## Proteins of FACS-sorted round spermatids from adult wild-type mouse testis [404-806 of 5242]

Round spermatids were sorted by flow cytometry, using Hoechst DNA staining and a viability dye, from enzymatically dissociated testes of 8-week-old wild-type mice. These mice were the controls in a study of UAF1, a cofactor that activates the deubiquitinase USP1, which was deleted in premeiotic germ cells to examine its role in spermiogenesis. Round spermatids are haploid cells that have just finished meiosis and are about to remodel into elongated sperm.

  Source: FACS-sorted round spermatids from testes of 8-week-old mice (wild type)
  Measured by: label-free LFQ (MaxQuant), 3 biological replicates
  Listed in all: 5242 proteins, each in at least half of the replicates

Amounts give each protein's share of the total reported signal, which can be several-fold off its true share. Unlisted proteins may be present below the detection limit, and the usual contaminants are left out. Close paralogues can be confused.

Kpnb1 (Importin subunit beta-1): 500 ppm; Rps16 (Small ribosomal subunit protein uS9): 500 ppm; Psmc1 (26S proteasome regulatory subunit 4): 500 ppm; Coro1b (Coronin-1B): 500 ppm; Psmb4 (Proteasome subunit beta type-4): 490 ppm; Pdhx (Pyruvate dehydrogenase protein X component, mitochondrial): 490 ppm; Pdcl2 (Phosducin-like protein 2): 490 ppm; Hadhb (Trifunctional enzyme subunit beta, mitochondrial): 490 ppm; Prdx5 (Peroxiredoxin-5, mitochondrial): 490 ppm; Nsd1 (Histone-lysine N-methyltransferase, H3 lysine-36 specific): 490 ppm; Btf3l4 (Transcription factor BTF3 homolog 4): 490 ppm; Ubxn1 (UBX domain-containing protein 1): 490 ppm; Rbmxl1/Rbmx (RNA binding motif protein, X-linked-like-1): 490 ppm; Sf1 (Splicing factor 1): 490 ppm; Ahcy (Adenosylhomocysteinase): 490 ppm; Ppa1 (Inorganic pyrophosphatase): 490 ppm; Mycbp (c-Myc-binding protein): 480 ppm; Atp5pd (ATP synthase peripheral stalk subunit d, mitochondrial): 480 ppm; Carmil1 (F-actin-uncapping protein LRRC16A): 480 ppm; Gk (Glycerol kinase): 480 ppm; Atox1 (Copper transport protein ATOX1): 480 ppm; Lsm2 (U6 snRNA-associated Sm-like protein LSm2): 480 ppm; U2af2 (Splicing factor U2AF 65 kDa subunit): 480 ppm; Rcn2 (Reticulocalbin-2): 480 ppm; Aldh1a1 (Aldehyde dehydrogenase 1A1): 480 ppm.
Cnbp (CCHC-type zinc finger nucleic acid binding protein): 480 ppm; Khsrp (Far upstream element-binding protein 2): 470 ppm; Uqcrfs1 (Cytochrome b-c1 complex subunit Rieske, mitochondrial): 470 ppm; Ruvbl2 (RuvB-like 2): 470 ppm; Prdx6 (Peroxiredoxin-6): 470 ppm; Acp1 (Low molecular weight phosphotyrosine protein phosphatase): 470 ppm; Nme1 (Nucleoside diphosphate kinase A): 470 ppm; Ppp1r2 (Protein phosphatase inhibitor 2): 470 ppm; Rps26 (Small ribosomal subunit protein eS26): 470 ppm; Psmd1 (26S proteasome non-ATPase regulatory subunit 1): 470 ppm; Hnrnpul1 (Heterogeneous nuclear ribonucleoprotein U-like protein 1): 470 ppm; Bag6 (Large proline-rich protein BAG6): 470 ppm; Dnaja2 (DnaJ homolog subfamily A member 2): 460 ppm; Ssb (Lupus La protein homolog): 460 ppm; Tbca (Tubulin-specific chaperone A): 460 ppm; Tmed10 (Transmembrane emp24 domain-containing protein 10): 460 ppm; Gdi2 (Rab GDP dissociation inhibitor beta): 460 ppm; Ube2m (NEDD8-conjugating enzyme Ubc12): 460 ppm; Rpl17 (Large ribosomal subunit protein uL22): 460 ppm; Tufm (Elongation factor Tu, mitochondrial): 460 ppm; Alyref (THO complex subunit 4): 460 ppm; Rbx1 (E3 ubiquitin-protein ligase RBX1): 460 ppm; Snrnp70 (U1 small nuclear ribonucleoprotein 70 kDa): 460 ppm; Smap (Small acidic protein): 460 ppm; Fau (Ubiquitin-like FUBI-ribosomal protein eS30 fusion protein): 460 ppm.
Saysd1 (SAYSvFN domain-containing protein 1): 460 ppm; Dynlt1 (Dynein light chain Tctex-type 1): 450 ppm; Ykt6 (Synaptobrevin homolog YKT6): 450 ppm; Mtco1 (Cytochrome c oxidase subunit 1): 450 ppm; Akr1b8 (Aldose reductase-related protein 2): 450 ppm; Dnaaf1 (Dynein axonemal assembly factor 1): 450 ppm; Drap1 (Dr1-associated corepressor): 450 ppm; Rpl22 (Large ribosomal subunit protein eL22): 450 ppm; Psmd11 (26S proteasome non-ATPase regulatory subunit 11): 450 ppm; Cops8 (COP9 signalosome complex subunit 8): 450 ppm; Nbn (Nibrin): 450 ppm; Rps8 (Small ribosomal subunit protein eS8): 450 ppm; Rps13 (Small ribosomal subunit protein uS15): 450 ppm; Ctsd (Cathepsin D): 450 ppm; Czib (CXXC motif containing zinc binding protein): 450 ppm; Pfn2 (Profilin-2): 450 ppm; Rnf40 (E3 ubiquitin-protein ligase BRE1B): 450 ppm; Fahd2a (Oxaloacetate tautomerase Fahd2a, mitochondrial): 450 ppm; Cstf2t (Cleavage stimulation factor subunit 2 tau variant): 440 ppm; Dpep3 (Dipeptidase 3): 440 ppm; Gspt1 (Eukaryotic peptide chain release factor GTP-binding subunit ERF3A): 440 ppm; Atp5pf (ATP synthase peripheral stalk subunit F6, mitochondrial): 440 ppm; Zfhx3 (Zinc finger homeobox protein 3): 440 ppm; Rbm14 (RNA-binding protein 14): 440 ppm; Ddx39b (Spliceosome RNA helicase Ddx39b): 440 ppm.
Gmfb (Glia maturation factor beta): 440 ppm; Prdx2 (Peroxiredoxin-2): 440 ppm; Ppib (Peptidyl-prolyl cis-trans isomerase B): 440 ppm; Cbx3 (Chromobox protein homolog 3): 440 ppm; Magoh/Magohb (Protein mago nashi homolog): 440 ppm; Dnaja1 (DnaJ homolog subfamily A member 1): 440 ppm; Rps19 (Small ribosomal subunit protein eS19): 440 ppm; Vps26a (Vacuolar protein sorting-associated protein 26A): 440 ppm; Mpc2 (Mitochondrial pyruvate carrier 2): 430 ppm; Adprh (ADP-ribosylhydrolase ARH1): 430 ppm; Eif4e (Eukaryotic translation initiation factor 4E): 430 ppm; Hspa1l (Heat shock 70 kDa protein 1-like): 430 ppm; Nutf2 (Nuclear transport factor 2): 430 ppm; Zpbp (Zona pellucida-binding protein 1): 430 ppm; Ssna1 (Microtubule nucleation factor SSNA1): 430 ppm; Rpl37a (Large ribosomal subunit protein eL43): 430 ppm; Slc25a3 (Solute carrier family 25 member 3): 430 ppm; Gstp1/Gstp2 (Glutathione S-transferase P 1): 430 ppm; Tuba8 (Tubulin alpha-8 chain): 430 ppm; Ddx17 (Probable ATP-dependent RNA helicase DDX17): 430 ppm; Set (Protein SET): 430 ppm; Prps1 (Ribose-phosphate pyrophosphokinase 1): 420 ppm; Adam2 (Disintegrin and metalloproteinase domain-containing protein 2): 420 ppm; D1Pas1 (Putative ATP-dependent RNA helicase Pl10): 420 ppm; Gnai2 (Guanine nucleotide-binding protein G(i) subunit alpha-2): 420 ppm.
Glipr1l1 (GLIPR1-like protein 1): 420 ppm; Txnrd3 (Thioredoxin reductase 3): 420 ppm; Ndufab1 (Acyl carrier protein, mitochondrial): 420 ppm; Myef2 (Myelin expression factor 2): 420 ppm; Zp3r (Zona pellucida sperm-binding protein 3 receptor): 420 ppm; Tsnax (Translin-associated protein X): 420 ppm; Naxe (NAD(P)H-hydrate epimerase): 420 ppm; Nae1 (NEDD8-activating enzyme E1 regulatory subunit): 420 ppm; Psmd4 (26S proteasome non-ATPase regulatory subunit 4): 420 ppm; Akap10 (A-kinase anchor protein 10, mitochondrial): 420 ppm; Eif4a2 (Eukaryotic initiation factor 4A-II): 410 ppm; Snrpf (Small nuclear ribonucleoprotein F): 410 ppm; Mesd (LRP chaperone MESD): 410 ppm; Copz1 (Coatomer subunit zeta-1): 410 ppm; Sel1l (Protein sel-1 homolog 1): 410 ppm; Snrpc (U1 small nuclear ribonucleoprotein C): 410 ppm; Tubb6 (Tubulin beta-6 chain): 410 ppm; Dync1h1 (Cytoplasmic dynein 1 heavy chain 1): 410 ppm; Ift122 (Intraflagellar transport protein 122 homolog): 410 ppm; Spesp1 (Sperm equatorial segment protein 1): 410 ppm; Cyc1 (Cytochrome c1, heme protein, mitochondrial): 410 ppm; Psmd2 (26S proteasome non-ATPase regulatory subunit 2): 410 ppm; Atp5f1d (ATP synthase F(1) complex subunit delta, mitochondrial): 410 ppm; Vps35 (Vacuolar protein sorting-associated protein 35): 400 ppm; Pgd (6-phosphogluconate dehydrogenase, decarboxylating): 400 ppm.
Ddb1 (DNA damage-binding protein 1): 400 ppm; Prkaca (cAMP-dependent protein kinase catalytic subunit alpha): 400 ppm; Upf1 (Regulator of nonsense transcripts 1): 400 ppm; Rps4x (Small ribosomal subunit protein eS4): 400 ppm; Otub1 (Ubiquitin thioesterase OTUB1): 400 ppm; Cisd1 (CDGSH iron-sulfur domain-containing protein 1): 400 ppm; Xpo1 (Exportin-1): 400 ppm; Rpl13 (Large ribosomal subunit protein eL13): 400 ppm; Gorasp2 (Golgi reassembly-stacking protein 2): 400 ppm; Snrpb/Snrpn (Small nuclear ribonucleoprotein-associated protein B): 400 ppm; Tktl2 (Transketolase-like protein 2): 400 ppm; Ppp2cb (Serine/threonine-protein phosphatase 2A catalytic subunit beta isoform): 400 ppm; Sae1 (SUMO-activating enzyme subunit 1): 400 ppm; Lpcat3 (Lysophospholipid acyltransferase 5): 390 ppm; Uqcrb (Cytochrome b-c1 complex subunit 7): 390 ppm; Pdcd4 (Programmed cell death protein 4): 390 ppm; Sarnp (SAP domain-containing ribonucleoprotein): 390 ppm; Syngr4 (Synaptogyrin-4): 390 ppm; Tdrd7 (Tudor domain-containing protein 7): 390 ppm; Psma3 (Proteasome subunit alpha type-3): 390 ppm; Hba (Hemoglobin subunit alpha): 380 ppm; Psmg1 (Proteasome assembly chaperone 1): 380 ppm; Psmc4 (26S proteasome regulatory subunit 6B): 380 ppm; Nsfl1c (NSFL1 cofactor p47): 380 ppm; Ppp5c (Serine/threonine-protein phosphatase 5): 380 ppm.
Tm9sf2 (Transmembrane 9 superfamily member 2): 380 ppm; Uba6 (Ubiquitin-like modifier-activating enzyme 6): 380 ppm; Pcbp3 (Poly(rC)-binding protein 3): 380 ppm; Psma4 (Proteasome subunit alpha type-4): 380 ppm; Sltm (SAFB-like transcription modulator): 380 ppm; Ndufaf2 (NADH dehydrogenase [ubiquinone] 1 alpha subcomplex assembly factor 2): 380 ppm; Gnpda1 (Glucosamine-6-phosphate deaminase 1): 380 ppm; Oxct2a/Oxct2b (Succinyl-CoA:3-ketoacid coenzyme A transferase 2A, mitochondrial): 380 ppm; Hibadh (3-hydroxyisobutyrate dehydrogenase, mitochondrial): 380 ppm; Psmd3 (26S proteasome non-ATPase regulatory subunit 3): 370 ppm; Pdha1 (Pyruvate dehydrogenase E1 component subunit alpha, somatic form, mitochondrial): 370 ppm; Mea1 (Male-enhanced antigen 1): 370 ppm; Dync1i2 (Cytoplasmic dynein 1 intermediate chain 2): 370 ppm; Ldhb (L-lactate dehydrogenase B chain): 370 ppm; Atxn2l (Ataxin-2-like protein): 370 ppm; Tomm70 (Mitochondrial import receptor subunit TOM70): 370 ppm; Rbbp4 (Histone-binding protein RBBP4): 370 ppm; Erp44 (Endoplasmic reticulum resident protein 44): 370 ppm; Cfl2 (Cofilin-2): 370 ppm; Actl6a (Actin-like protein 6A): 370 ppm; Gstt3 (Glutathione S-transferase theta-3): 370 ppm; Rps17 (Small ribosomal subunit protein eS17): 370 ppm; Hmga1 (High mobility group protein HMG-I/HMG-Y): 370 ppm; Dnaja4 (DnaJ homolog subfamily A member 4): 370 ppm; Dhx15 (ATP-dependent RNA helicase DHX15): 360 ppm.
Psmd12 (26S proteasome non-ATPase regulatory subunit 12): 360 ppm; Pabpn1 (Polyadenylate-binding protein 2): 360 ppm; Edc4 (Enhancer of mRNA-decapping protein 4): 360 ppm; Sdhb (Succinate dehydrogenase [ubiquinone] iron-sulfur subunit, mitochondrial): 360 ppm; Ube2k (Ubiquitin-conjugating enzyme E2 K): 360 ppm; Akap12 (A-kinase anchor protein 12): 360 ppm; Xpnpep1 (Xaa-Pro aminopeptidase 1): 360 ppm; Fam107b (Protein FAM107B): 360 ppm; Hnrnpa1 (Heterogeneous nuclear ribonucleoprotein A1): 360 ppm; Q8VCE4 (Uncharacterized protein C9orf40 homolog): 360 ppm; Larp7 (La-related protein 7): 360 ppm; Gripap1 (GRIP1-associated protein 1): 360 ppm; Dnah12 (Dynein axonemal heavy chain 12): 360 ppm; Eftud2 (116 kDa U5 small nuclear ribonucleoprotein component): 360 ppm; Rps11 (Small ribosomal subunit protein uS17): 360 ppm; Rps21 (Small ribosomal subunit protein eS21): 360 ppm; Tmem190 (Transmembrane protein 190): 350 ppm; Shmt1 (Serine hydroxymethyltransferase, cytosolic): 350 ppm; Pafah1b3 (Platelet-activating factor acetylhydrolase IB subunit alpha1): 350 ppm; Fkbp3 (Peptidyl-prolyl cis-trans isomerase FKBP3): 350 ppm; Hypk (Huntingtin-interacting protein K): 350 ppm; Cope (Coatomer subunit epsilon): 350 ppm; Eif1 (Eukaryotic translation initiation factor 1): 350 ppm; Agpat1 (1-acyl-sn-glycerol-3-phosphate acyltransferase alpha): 350 ppm; Ppid (Peptidyl-prolyl cis-trans isomerase D): 350 ppm.
Atp5me (ATP synthase F(0) complex subunit e, mitochondrial): 350 ppm; Rps28 (Small ribosomal subunit protein eS28): 350 ppm; Ncoa5 (Nuclear receptor coactivator 5): 350 ppm; Vars1 (Valine--tRNA ligase): 350 ppm; Kars1 (Lysine--tRNA ligase): 350 ppm; Fip1l1 (Pre-mRNA 3'-end-processing factor FIP1): 350 ppm; Ccar2 (Cell cycle and apoptosis regulator protein 2): 350 ppm; Esd (S-formylglutathione hydrolase): 350 ppm; Snrpg (Small nuclear ribonucleoprotein G): 350 ppm; Aars1 (Alanine--tRNA ligase, cytoplasmic): 350 ppm; Cstf3 (Cleavage stimulation factor subunit 3): 340 ppm; Cycs (Cytochrome c, somatic): 340 ppm; Sf3b3 (Splicing factor 3B subunit 3): 340 ppm; Ppp1r7 (Protein phosphatase 1 regulatory subunit 7): 340 ppm; Thyn1 (Thymocyte nuclear protein 1): 340 ppm; Psmb7 (Proteasome subunit beta type-7): 340 ppm; Tmf1 (TATA element modulatory factor): 340 ppm; Puf60 (Poly(U)-binding-splicing factor PUF60): 340 ppm; Cdc37 (Hsp90 co-chaperone Cdc37): 340 ppm; Aamdc (Mth938 domain-containing protein): 340 ppm; Lamp1 (Lysosome-associated membrane glycoprotein 1): 340 ppm; Rtn4 (Reticulon-4): 340 ppm; Napa (Alpha-soluble NSF attachment protein): 340 ppm; Eif3b (Eukaryotic translation initiation factor 3 subunit B): 340 ppm; Pgk1 (Phosphoglycerate kinase 1): 340 ppm.
Ctps1 (CTP synthase 1): 340 ppm; Ufd1 (Ubiquitin recognition factor in ER-associated degradation protein 1): 340 ppm; Spaca1 (Sperm acrosome membrane-associated protein 1): 340 ppm; Macroh2a1 (Core histone macro-H2A.1): 340 ppm; Cpt2 (Carnitine O-palmitoyltransferase 2, mitochondrial): 330 ppm; Sf3b5 (Splicing factor 3B subunit 5): 330 ppm; Copb1 (Coatomer subunit beta): 330 ppm; Ubap2l (Ubiquitin-associated protein 2-like): 330 ppm; Ndufs1 (NADH-ubiquinone oxidoreductase 75 kDa subunit, mitochondrial): 330 ppm; Lrrc59 (Leucine-rich repeat-containing protein 59): 330 ppm; Ddx1 (ATP-dependent RNA helicase DDX1): 330 ppm; Smcp (Sperm mitochondrial-associated cysteine-rich protein): 330 ppm; Atp6v1b2 (V-type proton ATPase subunit B, brain isoform): 330 ppm; Ndufv2 (NADH dehydrogenase [ubiquinone] flavoprotein 2, mitochondrial): 330 ppm; Mt1 (Metallothionein-1): 330 ppm; Elac2 (Zinc phosphodiesterase ELAC protein 2): 330 ppm; Ndufb10 (NADH dehydrogenase [ubiquinone] 1 beta subcomplex subunit 10): 330 ppm; Atp5f1c (ATP synthase F(1) complex subunit gamma, mitochondrial): 330 ppm; Spaca9 (Sperm acrosome-associated protein 9): 330 ppm; Capza1 (F-actin-capping protein subunit alpha-1): 330 ppm; Tpi1 (Triosephosphate isomerase): 330 ppm; Tmed2 (Transmembrane emp24 domain-containing protein 2): 330 ppm; Dnajc3 (DnaJ homolog subfamily C member 3): 330 ppm; Rab18 (Ras-related protein Rab-18): 330 ppm; Psmc5 (26S proteasome regulatory subunit 8): 330 ppm.
Tra2b (Transformer-2 protein homolog beta): 330 ppm; Rdh11 (Retinol dehydrogenase 11): 330 ppm; Prxl2a (Peroxiredoxin-like 2A): 330 ppm; Ncbp1 (Nuclear cap-binding protein subunit 1): 330 ppm; Rps15a (Small ribosomal subunit protein uS8): 320 ppm; Psmd7 (26S proteasome non-ATPase regulatory subunit 7): 320 ppm; Rpl13a (Large ribosomal subunit protein uL13): 320 ppm; Ppp2r1b (Serine/threonine-protein phosphatase 2A 65 kDa regulatory subunit A beta isoform): 320 ppm; Bpnt1 (3'(2'),5'-bisphosphate nucleotidase 1): 320 ppm; Dad1 (Dolichyl-diphosphooligosaccharide--protein glycosyltransferase subunit DAD1): 320 ppm; Aldh2 (Aldehyde dehydrogenase, mitochondrial): 320 ppm; Rpl27 (Large ribosomal subunit protein eL27): 320 ppm; Apex1 (DNA repair nuclease/redox regulator APEX1): 320 ppm; Spata20 (Spermatogenesis-associated protein 20): 320 ppm; Tcp11 (T-complex protein 11): 320 ppm; Syce1 (Synaptonemal complex central element protein 1): 320 ppm; Nt5c1b (Cytosolic 5'-nucleotidase 1B): 320 ppm; Get3 (ATPase GET3): 320 ppm; Vdac1 (Non-selective voltage-gated ion channel VDAC1): 320 ppm; Aldh9a1 (4-trimethylaminobutyraldehyde dehydrogenase): 320 ppm; Map4 (Microtubule-associated protein 4): 320 ppm; Sfr1 (Swi5-dependent recombination DNA repair protein 1 homolog): 320 ppm; Csnk2b (Casein kinase II subunit beta): 320 ppm; Rab14 (Ras-related protein Rab-14): 320 ppm; Pcna (Proliferating cell nuclear antigen): 320 ppm.
Cep72 (Centrosomal protein of 72 kDa): 320 ppm; Nudt21 (Cleavage and polyadenylation specificity factor subunit 5): 320 ppm; Lrrc34 (Leucine-rich repeat-containing protein 34): 310 ppm; Rnps1 (RNA-binding protein with serine-rich domain 1): 310 ppm; Gas7 (Growth arrest-specific protein 7): 310 ppm; Rpl9 (Large ribosomal subunit protein uL6): 310 ppm; Akr1a1 (Aldo-keto reductase family 1 member A1): 310 ppm; Rars1 (Arginine--tRNA ligase, cytoplasmic): 310 ppm; Pde6d (Retinal rod rhodopsin-sensitive cGMP 3',5'-cyclic phosphodiesterase subunit delta): 310 ppm; Psmd6 (26S proteasome non-ATPase regulatory subunit 6): 310 ppm; Ap2b1 (AP-2 complex subunit beta): 310 ppm; Eif4a3 (Eukaryotic initiation factor 4A-III): 310 ppm; Mael (Protein maelstrom homolog): 310 ppm; Eif2s1 (Eukaryotic translation initiation factor 2 subunit 1): 310 ppm; Serbp1 (SERPINE1 mRNA-binding protein 1): 310 ppm; Pofut1 (GDP-fucose protein O-fucosyltransferase 1): 310 ppm; Pgrmc2 (Membrane-associated progesterone receptor component 2): 310 ppm; Cdv3 (Protein CDV3): 310 ppm; Cyb5b (Cytochrome b5 type B): 310 ppm; Pde1c (Dual specificity calcium/calmodulin-dependent 3',5'-cyclic nucleotide phosphodiesterase 1C): 310 ppm; Ptbp1 (Polypyrimidine tract-binding protein 1): 310 ppm; Rtn3 (Reticulon-3): 310 ppm; Rpl19 (Large ribosomal subunit protein eL19): 310 ppm; C1qbp (Complement component 1 Q subcomponent-binding protein, mitochondrial): 310 ppm; Adad1 (Adenosine deaminase domain-containing protein 1): 310 ppm.
Dynlt2 (Dynein light chain Tctex-type protein 2): 310 ppm; Qdpr (Dihydropteridine reductase): 310 ppm; Anp32b (Acidic leucine-rich nuclear phosphoprotein 32 family member B): 310 ppm; Psmd9 (26S proteasome non-ATPase regulatory subunit 9): 300 ppm; Atxn10 (Ataxin-10): 300 ppm; Sh3d21 (SH3 domain-containing protein 21): 300 ppm; Sh3gl1 (Endophilin-A2): 300 ppm; Lars1 (Leucine--tRNA ligase, cytoplasmic): 300 ppm; Eif4h (Eukaryotic translation initiation factor 4H): 300 ppm; Eif3c (Eukaryotic translation initiation factor 3 subunit C): 300 ppm; Ints7 (Integrator complex subunit 7): 300 ppm; Atp5mf (ATP synthase F(0) complex subunit f, mitochondrial): 300 ppm; Prpf8 (Pre-mRNA-processing-splicing factor 8): 300 ppm; Atp6v1g1 (V-type proton ATPase subunit G 1): 300 ppm; Sf3a1 (Splicing factor 3A subunit 1): 300 ppm; Thrap3 (Thyroid hormone receptor-associated protein 3): 300 ppm; Vps29 (Vacuolar protein sorting-associated protein 29): 290 ppm; Tnpo3 (Transportin-3): 290 ppm; Stk31 (Serine/threonine-protein kinase 31): 290 ppm; Cbr1 (Carbonyl reductase [NADPH] 1): 290 ppm; Slc22a16 (Solute carrier family 22 member 16): 290 ppm; H2ax (Histone H2AX): 290 ppm; Gnpnat1 (Glucosamine 6-phosphate N-acetyltransferase): 290 ppm; Mars1 (Methionine--tRNA ligase, cytoplasmic): 290 ppm; Rybp (RING1 and YY1-binding protein): 290 ppm.
Srrm1 (Serine/arginine repetitive matrix protein 1): 290 ppm; Cyrib (CYFIP-related Rac1 interactor B): 290 ppm; Tom1 (Target of Myb1 membrane trafficking protein): 290 ppm; Atp6v1a (V-type proton ATPase catalytic subunit A): 290 ppm; Adam1b (Disintegrin and metalloproteinase domain-containing protein 1b): 290 ppm; Gars1 (Glycine--tRNA ligase): 290 ppm; RtcA (RNA 3'-terminal phosphate cyclase): 290 ppm; Crybg3 (Beta/gamma crystallin domain-containing protein 3): 290 ppm; Cct6b (T-complex protein 1 subunit zeta-2): 290 ppm; Sdf2l1 (Stromal cell-derived factor 2-like protein 1): 290 ppm; Cutc (Copper homeostasis protein cutC homolog): 290 ppm; Limd2 (LIM domain-containing protein 2): 290 ppm; Akr7a2 (Aflatoxin B1 aldehyde reductase member 2): 290 ppm; Top2a (DNA topoisomerase 2-alpha): 290 ppm; Txndc12 (Thioredoxin domain-containing protein 12): 290 ppm; Nemf (Ribosome quality control complex subunit NEMF): 290 ppm; Txn (Thioredoxin): 290 ppm; Glul (Glutamine synthetase): 290 ppm; Nploc4 (Nuclear protein localization protein 4 homolog): 290 ppm; Cox17 (Cytochrome c oxidase copper chaperone): 290 ppm; Elapor1 (Endosome/lysosome-associated apoptosis and autophagy regulator 1): 280 ppm; Acss2 (Acetyl-coenzyme A synthetase, cytoplasmic): 280 ppm; Prmt1 (Protein arginine N-methyltransferase 1): 280 ppm; Psmd14 (26S proteasome non-ATPase regulatory subunit 14): 280 ppm; Arf4 (ADP-ribosylation factor 4): 280 ppm.
Psmd13 (26S proteasome non-ATPase regulatory subunit 13): 280 ppm; Gtf2e1 (General transcription factor IIE subunit 1): 280 ppm; Larp1 (La-related protein 1): 280 ppm; Faf2 (FAS-associated factor 2): 280 ppm; Ak1 (Adenylate kinase isoenzyme 1): 280 ppm; Carhsp1 (Calcium-regulated heat stable protein 1): 280 ppm; Parp1 (Poly [ADP-ribose] polymerase 1): 280 ppm; Dynlrb2 (Dynein light chain roadblock-type 2): 280 ppm; Eif5 (Eukaryotic translation initiation factor 5): 280 ppm; Ero1b (ERO1-like protein beta): 280 ppm; Srsf10 (Serine/arginine-rich splicing factor 10): 280 ppm; Ubr1 (E3 ubiquitin-protein ligase UBR1): 280 ppm; Galk1 (Galactokinase): 280 ppm; Ift140 (Intraflagellar transport protein 140 homolog): 280 ppm; Phb1 (Prohibitin 1): 280 ppm; Sec23ip (SEC23-interacting protein): 280 ppm; Flii (Protein flightless-1 homolog): 280 ppm; Fank1 (Fibronectin type 3 and ankyrin repeat domains 1 protein): 280 ppm; Cops4 (COP9 signalosome complex subunit 4): 280 ppm; Sugp2 (SURP and G-patch domain-containing protein 2): 280 ppm; Hars1 (Histidine--tRNA ligase, cytoplasmic): 280 ppm; Spcs2 (Signal peptidase complex subunit 2): 280 ppm; Bub3 (Mitotic checkpoint protein BUB3): 280 ppm; Csnk2a2 (Casein kinase II subunit alpha'): 280 ppm; Arl8a (ADP-ribosylation factor-like protein 8A): 280 ppm.
Idh3a (Isocitrate dehydrogenase [NAD] subunit alpha, mitochondrial): 280 ppm; Stk33 (Serine/threonine-protein kinase 33): 280 ppm; Acr (Acrosin): 280 ppm; Rhoa (Transforming protein RhoA): 280 ppm; Mapre1 (Microtubule-associated protein RP/EB family member 1): 270 ppm; Stk39 (STE20/SPS1-related proline-alanine-rich protein kinase): 270 ppm; Gapdhs (Glyceraldehyde-3-phosphate dehydrogenase, testis-specific): 270 ppm; Uchl5 (Ubiquitin carboxyl-terminal hydrolase isozyme L5): 270 ppm; Rps9 (Small ribosomal subunit protein uS4): 270 ppm; Fkbp2 (Peptidyl-prolyl cis-trans isomerase FKBP2): 270 ppm; Psma2 (Proteasome subunit alpha type-2): 270 ppm; Ptpn2 (Tyrosine-protein phosphatase non-receptor type 2): 270 ppm; Ppm1b (Protein phosphatase 1B): 270 ppm; Cops7a (COP9 signalosome complex subunit 7a): 270 ppm; Tex30 (Testis-expressed protein 30): 270 ppm; Mastl (Serine/threonine-protein kinase greatwall): 270 ppm; Aspscr1 (Tether containing UBX domain for GLUT4): 270 ppm; Acin1 (Apoptotic chromatin condensation inducer in the nucleus): 270 ppm; Farsa (Phenylalanine--tRNA ligase alpha subunit): 270 ppm; Impa1 (Inositol monophosphatase 1): 270 ppm; Rpl10a (Large ribosomal subunit protein uL1): 270 ppm; Sh3gl3 (Endophilin-A3): 270 ppm; Wdr35 (WD repeat-containing protein 35): 270 ppm; Ahsa1 (Activator of 90 kDa heat shock protein ATPase homolog 1): 270 ppm; Lman1 (Protein ERGIC-53): 270 ppm.
Bsg (Basigin): 270 ppm; Snrpd1 (Small nuclear ribonucleoprotein Sm D1): 270 ppm; Rpl10 (Large ribosomal subunit protein uL16): 270 ppm.